**1-Methylhistidine**

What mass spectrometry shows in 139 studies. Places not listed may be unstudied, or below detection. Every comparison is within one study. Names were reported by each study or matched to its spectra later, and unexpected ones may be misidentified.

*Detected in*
blood plasma (Homo sapiens) | 30 studies
blood serum (Homo sapiens) | 14 studies
urine (Homo sapiens) | 12 studies
blood serum (Mus musculus) | 12 studies
blood plasma (Mus musculus) | 8 studies
liver (Mus musculus) | 7 studies
blood plasma (Rattus norvegicus) | 4 studies
feces (Homo sapiens) | 3 studies
skeletal muscle (Bos taurus) | 2 studies
liver (Homo sapiens) | 2 studies
cerebrospinal fluid (Homo sapiens) | 2 studies
gastrocnemius muscle (Mus musculus) | 2 studies
cecal contents (Mus musculus) | 2 studies
lung (Mus musculus) | 2 studies
brain (Mus musculus) | 2 studies
hippocampus (Rattus norvegicus) | 2 studies
right ventricle (Rattus norvegicus) | 2 studies
liver (Rattus norvegicus) | 2 studies
cultured cells (Saccharomyces cerevisiae) | 2 studies
feces (microbial community with Homo sapiens) | 2 studies
whole body (Apis mellifera) | 1 study
blood serum (Bos taurus) | 1 study
L1 larva (Caenorhabditis elegans) | 1 study
MDCK cells (Canis lupus familiaris) | 1 study
blood plasma (Canis lupus familiaris) | 1 study
larva (Danio rerio) | 1 study
brain (Danio rerio) | 1 study
eye (Danio rerio) | 1 study
fin (Danio rerio) | 1 study
heart (Danio rerio) | 1 study
intestine (Danio rerio) | 1 study
liver (Danio rerio) | 1 study
muscle (Danio rerio) | 1 study
blood serum (Danio rerio) | 1 study
melanoma cells (Homo sapiens) | 1 study
bone marrow plasma (Homo sapiens) | 1 study
cord blood plasma (Homo sapiens) | 1 study
blood serum (Homo sapiens with Plasmodium falciparum) | 1 study
melanoma xenograft tumor (Homo sapiens with Mus musculus) | 1 study
HOG cells (Homo sapiens) | 1 study
blood (Homo sapiens) | 1 study
neutrophils (Homo sapiens) | 1 study
fallopian tube epithelial cells (Homo sapiens) | 1 study
ovarian cancer cells (Homo sapiens) | 1 study
tear fluid (Homo sapiens) | 1 study
U2OS cells (Homo sapiens) | 1 study
HT-1080 cells (Homo sapiens) | 1 study
MDA-MB-231 cells (Homo sapiens) | 1 study
HEK293T cells (Homo sapiens) | 1 study
iPSC-derived microglia (Homo sapiens) | 1 study
CAR-T cells (Homo sapiens) | 1 study
vitreous humor (Homo sapiens) | 1 study
lymphoblastoid cell lines (Homo sapiens) | 1 study
liver (Macaca fascicularis) | 1 study
hepatic portal vein serum (Macaca fascicularis) | 1 study
pupa (Megachile rotundata) | 1 study
intestine (Mus musculus) | 1 study
cecal contents (Mus musculus with Clostridioides difficile) | 1 study
skeletal muscle (Mus musculus) | 1 study
soleus muscle (Mus musculus) | 1 study
anterior cortex (Mus musculus) | 1 study
blood plasma (Mus musculus with Plasmodium chabaudi) | 1 study
kidney (Mus musculus) | 1 study
urine (Mus musculus) | 1 study
cecum (Mus musculus with Escherichia coli) | 1 study
cecum (Mus musculus) | 1 study
cerebrospinal fluid (Mus musculus) | 1 study
intestinal epithelial cells (Mus musculus) | 1 study
Fh1fl/fl cells (Mus musculus) | 1 study
Fh1-/- cells (Mus musculus) | 1 study
hypothalamus neurons (Mus musculus) | 1 study
cultured kidney cells (Mus musculus) | 1 study
embryonic liver (Mus musculus) | 1 study
embryonic cerebrospinal fluid (Mus musculus) | 1 study
colon mucosa (Mus musculus) | 1 study
stomach contents (Mus musculus) | 1 study
proximal small intestine contents (Mus musculus) | 1 study
mid small intestine contents (Mus musculus) | 1 study
distal small intestine contents (Mus musculus) | 1 study
colon contents (Mus musculus) | 1 study
feces (Mus musculus) | 1 study
feces (Mus musculus with Limosilactobacillus reuteri) | 1 study
bronchoalveolar lavage fluid (Mus musculus) | 1 study
CD8+ T cells (Mus musculus) | 1 study
colon (Mus musculus) | 1 study
kidney cortex (Rattus norvegicus) | 1 study
kidney outer medulla (Rattus norvegicus) | 1 study
urine (Rattus norvegicus) | 1 study
gastrocnemius muscle (Rattus norvegicus) | 1 study
heart (Rattus norvegicus) | 1 study
kidney (Rattus norvegicus) | 1 study
brown adipose tissue (Rattus norvegicus) | 1 study
white adipose tissue (Rattus norvegicus) | 1 study
skeletal muscle (vastus lateralis) (Rattus norvegicus) | 1 study
lung (Rattus norvegicus) | 1 study
blood serum (Rattus norvegicus) | 1 study

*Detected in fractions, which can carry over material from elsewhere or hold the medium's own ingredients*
CAR-T cells, culture medium (Homo sapiens) | 1 study
culture medium (Mus musculus) | 1 study
HEC-1-A cells, culture medium (Streptococcus pyogenes with Homo sapiens) | 1 study
cultured cells, culture medium (Veillonella parvula) | 1 study
reactor water, culture medium (microbial community) | 1 study

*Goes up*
plasma of female NZO/HILtJ mice; Plasmodium chabaudi infection vs uninfected: 2.1× (n=10)
plasma of mice bearing A375 human melanoma xenografts; long-chain triglyceride ketogenic diet vs control diet: 2.5× (n=11)
plasma of mice bearing A375 human melanoma xenografts; LCT-MCT ketogenic diet vs control diet: 2.5× (n=10)
plasma of mice bearing WM3000 human melanoma xenografts; LCT-MCT ketogenic diet vs control diet: 2.1× (n=12)
serum of adult male C57BL/6J mice; ozone vs air exposure, both on normal drinking water: 1.8× (n=8)
serum of mice; 8% hypoxia for 2 days vs normoxia: 5.3× (n=8)
serum of female Apc Min/+ mice; 15% frankfurter diet vs chow control: 2.2× (n=9)
serum of female Apc Min/+ mice; 15% nitrite-free pork diet vs chow control: 1.7× (n=9)
serum of female Apc Min/+ mice; 15% nitrite-free sausage diet vs chow control: 2.1× (n=9)
serum of adult male C57BL/6J mice; offspring high-fat diet vs control diet, mothers on control diet: 1.8× (n=7)
serum of adult mice; fasted vs fed in TgL mice after tamoxifen: 2.2× (n=4)
bronchoalveolar lavage fluid of adult male C57BL/6 mice; bleomycin (1 week) vs saline: 6.8× (n=6)
bronchoalveolar lavage fluid of adult male C57BL/6 mice; bleomycin (2 weeks) vs saline: 3.9× (n=6)
cecal content of cefoperazone-treated adult C57BL/6 mice; 30 h after C. difficile challenge vs before challenge: 2.8× (n=7)
cerebrospinal fluid of HIV-negative adults undergoing lumbar puncture for suspected meningitis; bacterial meningitis vs non-infectious controls: 2× (n=43)
colon tissue of TIGAR-floxed mice; intestinal epithelium-specific TIGAR knockout vs wild type, both with DSS: 1.6× (n=3)
lung tissue of adult male C57BL/6J mice; ozone vs air, both on control water: 2× (n=8)
lungs of adult female C3H/HeN mice; hyperoxia (>95% O2) vs room air, saline-treated: 2× (n=3)
lungs of adult female C57BL/6 mice; hyperoxia (>95% O2) vs room air, saline-treated: 3.5× (n=3)
lungs of adult male C57BL/6 mice; hyperoxia (>95% O2) vs room air, saline-treated: 3× (n=3)
A375 human melanoma xenograft tumors in mice; long-chain triglyceride ketogenic diet vs control diet: 3.5× (n=12)
A375 human melanoma xenograft tumors in mice; LCT-MCT ketogenic diet vs control diet: 3.4× (n=10)
WM3000 human melanoma xenograft tumors in mice; long-chain triglyceride ketogenic diet vs control diet: 2.1× (n=12)
WM3000 human melanoma xenograft tumors in mice; LCT-MCT ketogenic diet vs control diet: 1.9× (n=12)
WM3311 human melanoma xenograft tumors in mice; LCT-MCT ketogenic diet vs control diet: 2× (n=9)
whole pupae of the alfalfa leafcutting bee Megachile rotundata; red-eye pupae vs prepupae: 1.8× (n=20)
right ventricular free wall of adult male rats; monocrotaline with vehicle vs control: 1.8× (n=10)

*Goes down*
serum of adult male C57BL/6J mice; antibiotic cocktail vs normal drinking water, both exposed to air: 1.8× (n=7)
met6 knockout Saccharomyces cerevisiae CEN.PK cells; 2 h methionine removal vs 0 h (methionine-supplemented): 5.1× (n=3)
met6 knockout Saccharomyces cerevisiae CEN.PK cells; 15 h methionine removal vs 0 h (methionine-supplemented): 2.7× (n=3)
culture medium conditioned by mouse non-small-cell lung cancer tumor-derived cell lines; PolG D256A mutant vs wild-type PolG tumor-derived cell lines: 1.7× (n=4)
stool of people with primary Clostridioides difficile infection; week 4 vs week 1 after diagnosis: 4.7× (n=36)
liver of adult mice; intermittent fasting vs ad libitum feeding, in wild-type mice: 2.5× (n=4)
human MDA-MB-231 breast cancer cells; hSPAR overexpression vs empty vector: 3.7× (n=3)
human MDA-MB-231 breast cancer cells; hSPAR-C overexpression vs empty vector: 4.4× (n=3)
canine MDCK kidney cells; Exoc5 knockdown vs control: 1.9× (n=6)
right ventricular free wall of adult male rats; SC144 vs vehicle, both in monocrotaline rats: 1.6× (n=10)
urine of fasted male mice; Ndufs4 knockout vs wild type: 1.6× (n=25)